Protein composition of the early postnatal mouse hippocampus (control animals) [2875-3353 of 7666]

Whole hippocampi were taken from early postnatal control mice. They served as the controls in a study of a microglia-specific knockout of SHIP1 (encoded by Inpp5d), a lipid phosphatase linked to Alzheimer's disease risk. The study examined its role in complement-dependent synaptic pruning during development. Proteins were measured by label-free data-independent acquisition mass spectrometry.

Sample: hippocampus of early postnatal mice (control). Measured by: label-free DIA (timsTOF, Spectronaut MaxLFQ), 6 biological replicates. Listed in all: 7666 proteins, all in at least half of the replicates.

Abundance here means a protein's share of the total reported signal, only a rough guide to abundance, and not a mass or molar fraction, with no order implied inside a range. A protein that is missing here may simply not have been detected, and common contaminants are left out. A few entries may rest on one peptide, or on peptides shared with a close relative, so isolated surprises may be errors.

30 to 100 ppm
Gene name	Name
5031439G07Rik	Uncharacterized protein KIAA0930 homolog
Abca2	ATP-binding cassette sub-family A member 2
Abcb8	Mitochondrial potassium channel ATP-binding subunit
Abhd17b	Alpha/beta hydrolase domain-containing protein 17B
Abl2	Tyrosine-protein kinase ABL2
Acbd5	Acyl-CoA-binding domain-containing protein 5
Acot11	Acyl-coenzyme A thioesterase 11
Acy1	Aminoacylase-1
Adam11	Disintegrin and metalloproteinase domain-containing protein 11
Adgrb3	Adhesion G protein-coupled receptor B3
Agap1	Arf-GAP with GTPase, ANK repeat and PH domain-containing protein 1
Ago2	Protein argonaute-2
Agpat1	1-acyl-sn-glycerol-3-phosphate acyltransferase alpha
Ahi1	Jouberin
Aida	Axin interactor, dorsalization-associated protein
Akt1	RAC-alpha serine/threonine-protein kinase
Als2	Alsin
Alyref	THO complex subunit 4
Anapc1	Anaphase-promoting complex subunit 1
Ank1	Ankyrin-1
Ankrd13d	Ankyrin repeat domain-containing protein 13D
Anp32e	Acidic leucine-rich nuclear phosphoprotein 32 family member E
Anpep	Aminopeptidase N
Arfgap3	ADP-ribosylation factor GTPase-activating protein 3
Arid1b	AT-rich interactive domain-containing protein 1B
Arih1	E3 ubiquitin-protein ligase ARIH1
Arl8b	ADP-ribosylation factor-like protein 8B
Armcx3	Armadillo repeat-containing X-linked protein 3
Atp2c1	Calcium-transporting ATPase type 2C member 1
Atp5f1e	ATP synthase F(1) complex subunit epsilon, mitochondrial
Atpaf1	ATP synthase mitochondrial F1 complex assembly factor 1
Atrn	Attractin
AW551984	Expressed sequence AW551984
Baz1b	Tyrosine-protein kinase BAZ1B
Bckdhb	2-oxoisovalerate dehydrogenase subunit beta, mitochondrial
Bltp1	Bridge-like lipid transfer protein family member 1
Bmpr2	Bone morphogenetic protein receptor type-2
Bpgm	Bisphosphoglycerate mutase
Brinp2	BMP/retinoic acid-inducible neural-specific protein 2
Bzw2	eIF5-mimic protein 1
Ca4	Carbonic anhydrase 4
Cacna1b	Voltage-dependent N-type calcium channel subunit alpha-1B
Cacnb4	Voltage-dependent L-type calcium channel subunit beta-4
Cacng8	Voltage-dependent calcium channel gamma-8 subunit
Carmil2	Capping protein, Arp2/3 and myosin-I linker protein 2
Ccdc177	Coiled-coil domain-containing protein 177
Ccsap	Centriole, cilia and spindle-associated protein
Cd99l2	CD99 antigen-like protein 2
Cdc42ep4	Cdc42 effector protein 4
Cdh8	Cadherin-8
Cds2	Phosphatidate cytidylyltransferase 2
Celf1	CUGBP Elav-like family member 1
Celf5	CUGBP, Elav-like family member 5
Celsr2	Cadherin EGF LAG seven-pass G-type receptor 2
Cert1	Ceramide transfer protein
Chchd2	Coiled-coil-helix-coiled-coil-helix domain-containing protein 2
Chid1	Chitinase domain-containing protein 1
Chmp1a	Charged multivesicular body protein 1a
Chmp3	Charged multivesicular body protein 3
Chmp7	Charged multivesicular body protein 7
Ciapin1	Anamorsin
Clmn	Calmin
Clns1a	Methylosome subunit pICln
Clpb	Mitochondrial disaggregase
Clpp	ATP-dependent Clp protease proteolytic subunit, mitochondrial
Clpx	ATP-dependent clpX-like chaperone, mitochondrial
Cmbl	Carboxymethylenebutenolidase homolog
Cnbp	Cellular nucleic acid-binding protein
Cnpy3	Protein canopy homolog 3
Cnpy4	Protein canopy homolog 4
Cntn3	Contactin-3
Coa3	Cytochrome c oxidase assembly factor 3 homolog, mitochondrial
Commd10	COMM domain-containing protein 10
Cpne8	Copine-8
Cpped1	Serine/threonine-protein phosphatase CPPED1
Crtc1	CREB-regulated transcription coactivator 1
Csmd1	CUB and sushi domain-containing protein 1
Csnk1e	Casein kinase I isoform epsilon
Ctsl	Procathepsin L
Cygb	Cytoglobin
Cyld	Ubiquitin carboxyl-terminal hydrolase CYLD
Dad1	Dolichyl-diphosphooligosaccharide--protein glycosyltransferase subunit DAD1
Dcaf8	DDB1- and CUL4-associated factor 8
Ddx21	Nucleolar RNA helicase 2
Dhrs4	Dehydrogenase/reductase SDR family member 4
Dmxl1	DmX-like protein 1
Dnajb6	DnaJ homolog subfamily B member 6
Dnajc3	DnaJ homolog subfamily C member 3
Dop1a	Protein DOP1A
Dtd1	D-aminoacyl-tRNA deacylase 1
Dtx3	Probable E3 ubiquitin-protein ligase DTX3
Dtymk	Thymidylate kinase
Dzank1	Double zinc ribbon and ankyrin repeat-containing protein 1
Echdc1	Ethylmalonyl-CoA decarboxylase
Eefsec	Selenocysteine-specific elongation factor
Ehd4	EH domain-containing protein 4
Eif2b2	Translation initiation factor eIF2B subunit beta
Elapor2	Endosome/lysosome-associated apoptosis and autophagy regulator family member 2
Eln	Elastin
Ephx2	Bifunctional epoxide hydrolase 2
Erbb4	Receptor tyrosine-protein kinase erbB-4
F8a1	40-kDa huntingtin-associated protein
Fads2	Acyl-CoA 6-desaturase
Faf1	FAS-associated factor 1
Fam114a2	Protein FAM114A2
Fam162a	Protein FAM162A
Fam171a1	Family with sequence similarity 171, member A1
Fam241b	Protein FAM241B
Fam3c	Protein FAM3C
Fbl	rRNA 2'-O-methyltransferase fibrillarin
Fbxo22	F-box only protein 22
Fdxr	NADPH:adrenodoxin oxidoreductase, mitochondrial
Fgd4	FYVE, RhoGEF and PH domain-containing protein 4
Flad1	FAD synthase
Fmn2	Formin-2
Fnta	Protein farnesyltransferase/geranylgeranyltransferase type-1 subunit alpha
Galnt2	Polypeptide N-acetylgalactosaminyltransferase 2
Gatm	Glycine amidinotransferase, mitochondrial
Gcdh	Glutaryl-CoA dehydrogenase, mitochondrial
Gid8	Glucose-induced degradation protein 8 homolog
Gipc1	PDZ domain-containing protein GIPC1
Gja1	Gap junction alpha-1 protein
Gltp	Glycolipid transfer protein
Gmpr2	GMP reductase 2
Gprasp1	G-protein coupled receptor-associated sorting protein 1
Gpt2	Alanine aminotransferase 2
Grcc10	Protein C10
Grik3	Glutamate receptor ionotropic, kainate 3
Grk6	G protein-coupled receptor kinase 6
Grm1	Metabotropic glutamate receptor 1
Gsdme	Gasdermin-E
Gucy1a1	Guanylate cyclase soluble subunit alpha-1
H3c1	Histone H3.1
Hap1	Huntingtin-associated protein 1
Hbs1l	HBS1-like protein
Hdac11	Histone deacetylase 11
Hdac6	Protein deacetylase HDAC6
Hdhd3	Haloacid dehalogenase-like hydrolase domain-containing protein 3
Heatr5b	HEAT repeat-containing protein 5B
Herc4	Probable E3 ubiquitin-protein ligase HERC4
Hint2	Adenosine 5'-monophosphoramidase HINT2
Hmgb2	High mobility group protein B2
Hmgcs2	Hydroxymethylglutaryl-CoA synthase, mitochondrial
Hsbp1	Heat shock factor-binding protein 1
Hsd17b11	Estradiol 17-beta-dehydrogenase 11
Hsd17b8	(3R)-3-hydroxyacyl-CoA dehydrogenase
Hsdl2	Hydroxysteroid dehydrogenase-like protein 2
Hspa12b	Heat shock 70 kDa protein 12B
Htatsf1	17S U2 SnRNP complex component HTATSF1
Hycc2	Hyccin 2
Igbp1	Immunoglobulin-binding protein 1
Ik	Protein Red
Impdh1	Inosine-5'-monophosphate dehydrogenase 1
Inpp5j	Phosphatidylinositol 4,5-bisphosphate 5-phosphatase A
Iqsec3	IQ motif and SEC7 domain-containing protein 3
Isca1	Iron-sulfur cluster assembly 1 homolog, mitochondrial
Islr2	Immunoglobulin superfamily containing leucine-rich repeat protein 2
Isoc2a	Isochorismatase domain-containing protein 2A
Jakmip1	Janus kinase and microtubule-interacting protein 1
Jpt1	Jupiter microtubule associated homolog 1
Katnb1	Katanin p80 WD40 repeat-containing subunit B1
Kcnd2	A-type voltage-gated potassium channel KCND2
Kcnd3	A-type voltage-gated potassium channel KCND3
Kctd4	BTB/POZ domain-containing protein KCTD4
Kpna6	Importin subunit alpha-7
L2hgdh	L-2-hydroxyglutarate dehydrogenase, mitochondrial
Lactb	Serine beta-lactamase-like protein LACTB, mitochondrial
Larp4b	La-related protein 4B
Larp6	La-related protein 6
Lhpp	Phospholysine phosphohistidine inorganic pyrophosphate phosphatase
Lman2l	VIP36-like protein
Lrrc8c	Volume-regulated anion channel subunit LRRC8C
Lrsam1	E3 ubiquitin-protein ligase LRSAM1
Lss	Lanosterol synthase
Luzp1	Leucine zipper protein 1
Lyplal1	Lysophospholipase-like protein 1
Lzts1	Leucine zipper putative tumor suppressor 1
M6pr	Cation-dependent mannose-6-phosphate receptor
Magee1	Melanoma-associated antigen E1
Man2b1	Lysosomal alpha-mannosidase
Map4k5	Mitogen-activated protein kinase kinase kinase kinase 5
Map7	Ensconsin
Mb21d2	Protein MB21D2
Mcat	Malonyl-CoA-acyl carrier protein transacylase, mitochondrial
Mesd	LRP chaperone MESD
Mien1	Migration and invasion enhancer 1
Mlst8	Target of rapamycin complex subunit LST8
Mri1	Methylthioribose-1-phosphate isomerase
Mrpl23	Large ribosomal subunit protein uL23m
Mrpl46	Large ribosomal subunit protein mL46
Mrpl58	Large ribosomal subunit protein mL62
Mrps27	Small ribosomal subunit protein mS27
Mrps9	Small ribosomal subunit protein uS9m
Mrtfb	Myocardin-related transcription factor B
Msi2	RNA-binding protein Musashi homolog 2
Msra	Mitochondrial peptide methionine sulfoxide reductase
Mta1	Metastasis-associated protein MTA1
Mta3	Metastasis-associated protein MTA3
Mtap	S-methyl-5'-thioadenosine phosphorylase
Mtfp1	Mitochondrial fission process protein 1
Mtfr1l	Mitochondrial fission regulator 1-like
Mtmr9	Myotubularin-related protein 9
Mtx3	Metaxin
Mydgf	Myeloid-derived growth factor
Naa30	N-alpha-acetyltransferase 30
Naa50	N-alpha-acetyltransferase 50
Nadk2	NAD(+) kinase
Nck1	SH2/SH3 adapter protein Nck1
Ncoa7	Nuclear receptor coactivator 7
Ndufa3	NADH dehydrogenase [ubiquinone] 1 alpha subcomplex subunit 3
Ndufaf2	NADH dehydrogenase [ubiquinone] 1 alpha subcomplex assembly factor 2
Ndufaf4	NADH dehydrogenase [ubiquinone] 1 alpha subcomplex assembly factor 4
Ndufv3	NADH dehydrogenase [ubiquinone] flavoprotein 3, mitochondrial
Necab1	N-terminal EF-hand calcium-binding protein 1
Nlrx1	NLR family member X1
Npc2	NPC intracellular cholesterol transporter 2
Ntng2	Netrin-G2
Nuak1	NUAK family SNF1-like kinase 1
Nudt16l1	Tudor-interacting repair regulator protein
Nufip2	FMR1-interacting protein NUFIP2
Numb	Protein numb homolog
Nup153	Nuclear pore complex protein Nup153
Nup155	Nuclear pore complex protein Nup155
Nup214	Nuclear pore complex protein Nup214
Nup54	Nuclear pore complex protein Nup54
Nup98	Nuclear pore complex protein Nup96
Osbpl2	Oxysterol-binding protein-related protein 2
Osgep	Probable tRNA N6-adenosine threonylcarbamoyltransferase
Ostc	Oligosaccharyltransferase complex subunit OSTC
Pacs2	Phosphofurin acidic cluster sorting protein 2
Pak5	Serine/threonine-protein kinase PAK 5
Pcdhga3	Protocadherin gamma A3
Pcyox1l	Prenylcysteine oxidase 1-like
Pde4d	3',5'-cyclic-AMP phosphodiesterase 4D
Pdlim5	ENH isoform 1d
Pelo	Protein pelota homolog
Pelp1	Proline-, glutamic acid- and leucine-rich protein 1
Pex14	Peroxisomal membrane protein PEX14
Pgm2	Phosphopentomutase
Phkb	Phosphorylase b kinase regulatory subunit beta
Pi4k2a	Phosphatidylinositol 4-kinase type 2-alpha
Pik3c3	Phosphatidylinositol 3-kinase catalytic subunit type 3
Pkn1	Serine/threonine-protein kinase N1
Plcb3	1-phosphatidylinositol 4,5-bisphosphate phosphodiesterase beta-3
Plcl1	Inactive phospholipase C-like protein 1
Plcxd3	PI-PLC X domain-containing protein 3
Plekha5	Pleckstrin homology domain-containing, family A member 5
Plrg1	Pleiotropic regulator 1
Pmm2	Phosphomannomutase 2
Podxl2	Podocalyxin-like protein 2
Polr2m	DNA-directed RNA polymerase II subunit GRINL1A
Pon2	Serum paraoxonase/arylesterase 2
Ppig	Peptidyl-prolyl cis-trans isomerase G
Ppm1f	Protein phosphatase 1F
Ppp1r12c	Protein phosphatase 1 regulatory subunit 12C
Prnp	Major prion protein
Prpf40a	Pre-mRNA-processing factor 40 homolog A
Pvalb	Parvalbumin alpha
Rab11fip1	Rab11 family-interacting protein 1
Rab24	Ras-related protein Rab-24
Rab3ip	Rab-3A-interacting protein
Rab9a	Ras-related protein Rab-9A
Rbm25	RNA-binding protein 25
Rbp1	Retinol-binding protein 1
Rbsn	Rabenosyn-5
Rcc1	Regulator of chromosome condensation
Reps1	RalBP1-associated Eps domain-containing protein 1
Rer1	Protein RER1
Rexo2	Oligoribonuclease, mitochondrial
Rftn2	Raftlin-2
Rhot2	Mitochondrial Rho GTPase 2
Ripor1	Rho family-interacting cell polarization regulator 1
Rmdn3	Regulator of microtubule dynamics protein 3
Rnf20	E3 ubiquitin-protein ligase BRE1A
Rnf213	E3 ubiquitin-protein ligase RNF213
Rnps1	RNA-binding protein with serine-rich domain 1
RO60	RNA-binding protein Ro60
Rpap3	RNA polymerase II-associated protein 3
Sars2	Serine--tRNA ligase, mitochondrial
Sart1	U4/U6.U5 tri-snRNP-associated protein 1
Sbds	Ribosome maturation protein SBDS
Scfd2	Sec1 family domain-containing protein 2
Scoc	Short coiled-coil protein
Sdc3	Syndecan-3
Sdf4	45 kDa calcium-binding protein
Sec24a	Protein transport protein Sec24A
Sec61b	Protein transport protein Sec61 subunit beta
Selenof	Selenoprotein F
Serpinb9	Leukocyte elastase inhibitor
Sez6	Seizure protein 6
Sf1	Splicing factor 1
Sh2b1	SH2B adapter protein 1
Sh3gl3	Endophilin-A3
Sh3pxd2b	SH3 and PX domain-containing protein 2B
Shc3	SHC-transforming protein 3
Shoc2	Leucine-rich repeat protein SHOC-2
Skic2	Superkiller complex protein 2
Slc25a27	Mitochondrial uncoupling protein 4
Slc25a51	Mitochondrial nicotinamide adenine dinucleotide transporter SLC25A51
Slc2a13	Proton myo-inositol cotransporter
Slc44a1	Choline transporter-like protein 1
Slc6a6	Sodium- and chloride-dependent taurine transporter
Smarca4	SWI/SNF-related matrix-associated actin-dependent regulator of chromatin subfamily A member 4
Smchd1	Structural maintenance of chromosomes flexible hinge domain-containing protein 1
Smcr8	Guanine nucleotide exchange protein SMCR8
Snap23	Synaptosomal-associated protein 23
Snrnp40	U5 small nuclear ribonucleoprotein 40 kDa protein
Snrpf	Small nuclear ribonucleoprotein F
Snta1	Alpha-1-syntrophin
Snw1	SNW domain-containing protein 1
Snx7	Sorting nexin-7
Spryd4	SPRY domain-containing protein 4
Srgap1	SLIT-ROBO Rho GTPase-activating protein 1
Stambp	STAM-binding protein
Stau1	Double-stranded RNA-binding protein Staufen homolog 1
Stau2	Double-stranded RNA-binding protein Staufen homolog 2
Stmn2	Stathmin-2
Stum	Protein stum homolog
Stx16	Syntaxin-16
Stx8	Syntaxin-8
Supt5h	Transcription elongation factor SPT5
Supt6h	Transcription elongation factor SPT6
Svop	Synaptic vesicle 2-related protein
Syt11	Synaptotagmin-11
Syt2	Synaptotagmin
Tacc2	Transforming acidic coiled-coil-containing protein 2
Taco1	Translational activator of cytochrome c oxidase 1
Tbcc	Tubulin-folding cofactor C
Tfam	Transcription factor A, mitochondrial
Thtpa	Thiamine-triphosphatase
Thumpd1	THUMP domain-containing protein 1
Tigar	Fructose-2,6-bisphosphatase TIGAR
Timm9	Mitochondrial import inner membrane translocase subunit Tim9
Tmeff1	Tomoregulin-1
Tmem11	Transmembrane protein 11, mitochondrial
Trappc1	Trafficking protein particle complex subunit 1
Trappc5	Trafficking protein particle complex subunit 5
Tsc2	Tuberin
Tspan7	Tetraspanin-7
Ttc1	Tetratricopeptide repeat protein 1
Ttc3	E3 ubiquitin-protein ligase TTC3
Ttc5	Tetratricopeptide repeat protein 5
Ttl	Tubulin--tyrosine ligase
Tubg1	Tubulin gamma-1 chain
Tusc3	Dolichyl-diphosphooligosaccharide--protein glycosyltransferase subunit TUSC3
Uap1	UDP-N-acetylhexosamine pyrophosphorylase
Ube2q1	Ubiquitin-conjugating enzyme E2 Q1
Ubl7	Ubiquitin-like protein 7
Ubr1	E3 ubiquitin-protein ligase UBR1
Ubr2	E3 ubiquitin-protein ligase UBR2
Ufl1	E3 UFM1-protein ligase 1
Ufm1	Ubiquitin-fold modifier 1
Ugt8	2-hydroxyacylsphingosine 1-beta-galactosyltransferase
Umps	Uridine 5'-monophosphate synthase
Vasp	Vasodilator-stimulated phosphoprotein
Vps13a	Intermembrane lipid transfer protein VPS13A
Vps13d	Vacuolar protein sorting 13D
Vps18	Vacuolar protein sorting-associated protein 18 homolog
Vps37c	Vacuolar protein sorting-associated protein 37C
Vps8	Vacuolar protein sorting-associated protein 8 homolog
Vps9d1	VPS9 domain-containing protein 1
Wasf2	Actin-binding protein WASF2
Washc2	WASH complex subunit 2
Wdr82	WD repeat-containing protein 82
Wipi2	WD repeat domain phosphoinositide-interacting protein 2
Xrn1	5'-3' exoribonuclease 1
Yars2	Tyrosine--tRNA ligase, mitochondrial
Yes1	Tyrosine-protein kinase Yes
Yme1l1	ATP-dependent zinc metalloprotease YME1L1
Ythdf3	YTH domain-containing family protein 3
Zfyve1	Zinc finger FYVE domain-containing protein 1
Znf207	BUB3-interacting and GLEBS motif-containing protein ZNF207
Zw10	Centromere/kinetochore protein zw10 homolog

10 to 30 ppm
Gene name	Protein name
2410002F23Rik	RIKEN cDNA 2410002F23 gene
Aamp	Angio-associated migratory protein
Aars2	Alanine--tRNA ligase, mitochondrial
Abcb1a	ATP-dependent translocase ABCB1
Ace	Angiotensin-converting enzyme
Ankrd34a	Ankyrin repeat domain 34A
Arfip1	Arfaptin-1
Bax	Apoptosis regulator BAX
Bcas3	BCAS3 microtubule associated cell migration factor
Cd81	CD81 antigen
Cdk16	Cyclin-dependent kinase 16
Cend1	Cell cycle exit and neuronal differentiation protein 1
Chn1	N-chimaerin
Clcn6	H(+)/Cl(-) exchange transporter 6
Commd9	COMM domain-containing protein 9
Cpeb2	Cytoplasmic polyadenylation element-binding protein 2
Cpsf2	Cleavage and polyadenylation specificity factor subunit 2
Ctif	CBP80/20-dependent translation initiation factor
Dhx57	Putative ATP-dependent RNA helicase DHX57
Dkk3	Dickkopf-related protein 3
Esyt1	Extended synaptotagmin-1
Fah	Fumarylacetoacetase
Fam120b	Constitutive coactivator of peroxisome proliferator-activated receptor gamma
Fat3	Protocadherin Fat 3
Fhip1b	FHF complex subunit HOOK-interacting protein 1B
Fibcd1	Fibrinogen C domain-containing protein 1
Fip1l1	Pre-mRNA 3'-end-processing factor FIP1
Garnl3	GTPase-activating Rap/Ran-GAP domain-like protein 3
Git2	ARF GTPase-activating protein GIT2
Ipo11	Importin-11
Itpk1	Inositol-tetrakisphosphate 1-kinase
Jcad	Junctional cadherin 5-associated protein
Kcmf1	E3 ubiquitin-protein ligase KCMF1
Kras	GTPase KRas
Ksr2	Kinase suppressor of Ras 2
Kyat1	Kynurenine--oxoglutarate transaminase 1
Lamp2	Lysosome-associated membrane glycoprotein 2
Larp4	La-related protein 4
Lsm2	U6 snRNA-associated Sm-like protein LSm2
Ltn1	E3 ubiquitin-protein ligase listerin
Matk	Megakaryocyte-associated tyrosine-protein kinase
Mcam	Cell surface glycoprotein MUC18
Mettl26	Methyltransferase-like 26
Miga2	Mitoguardin 2
Mmab	Corrinoid adenosyltransferase MMAB
Mrpl28	Large ribosomal subunit protein bL28m
Mrps28	Small ribosomal subunit protein bS1m
Naa10	N-alpha-acetyltransferase 10
Nasp	Nuclear autoantigenic sperm protein
Nbas	Neuroblastoma-amplified sequence
Nenf	Neudesin
Nfix	Nuclear factor 1
Npl	N-acetylneuraminate lyase
Nrbp1	Nuclear receptor-binding protein
Nudcd2	NudC domain-containing protein 2
Nup133	Nuclear pore complex protein Nup133
Opa3	Optic atrophy 3 protein homolog
Otud6b	Deubiquitinase OTUD6B
Pcdh19	Protocadherin-19
Pdcd4	Programmed cell death protein 4
Pikfyve	1-phosphatidylinositol 3-phosphate 5-kinase
Pnn	Pinin
Ptk7	Inactive tyrosine-protein kinase 7
R3hdm2	R3H domain-containing protein 2
Raly	RNA-binding protein Raly
Rbm26	RNA-binding protein 26
Rdh11	Retinol dehydrogenase 11
Rin1	Ras and Rab interactor 1
Rps26	Small ribosomal subunit protein eS26
Rufy1	RUN and FYVE domain-containing protein 1
Sash1	SAM and SH3 domain-containing protein 1
Selenot	Thioredoxin reductase-like selenoprotein T
Septin4	Septin-4
Serpina1b	Alpha-1-antitrypsin 1-2
Sh2d5	SH2 domain-containing protein 5
Slc30a3	Probable proton-coupled zinc antiporter SLC30A3
Smu1	WD40 repeat-containing protein SMU1
Smyd5	Protein-lysine N-trimethyltransferase SMYD5
Snrpe	Small nuclear ribonucleoprotein E
Spcs1	Microsomal signal peptidase 12 kDa subunit
Srpra	Signal recognition particle receptor subunit alpha
Stk11	Serine/threonine-protein kinase STK11
Suox	Sulfite oxidase, mitochondrial
Tbc1d22b	TBC1 domain family, member 22B
Tbce	Tubulin-specific chaperone E
Tcof1	Treacle protein
Timm10b	Mitochondrial import inner membrane translocase subunit Tim10 B
Tmem121b	Transmembrane protein 121B
Trpv2	Transient receptor potential cation channel subfamily V member 2
Tsc1	Hamartin
Tsfm	Elongation factor Ts, mitochondrial
Ttc39c	Tetratricopeptide repeat protein 39C
Ttc9	Tetratricopeptide repeat protein 9A
Tub	Tubby protein
Tusc2	Tumor suppressor candidate 2
Ubap2	Ubiquitin-associated protein 2
Ubqln4	Ubiquilin-4
Ubr3	E3 ubiquitin-protein ligase UBR3
Usp19	Ubiquitin carboxyl-terminal hydrolase 19
Usp32	Ubiquitin carboxyl-terminal hydrolase 32
Vldlr	Very low-density lipoprotein receptor
Vps39	Vam6/Vps39-like protein
Wdr5	WD repeat-containing protein 5
Znf428	Zinc finger protein 428
Znf512	Zinc finger protein 512
Zyx	Zyxin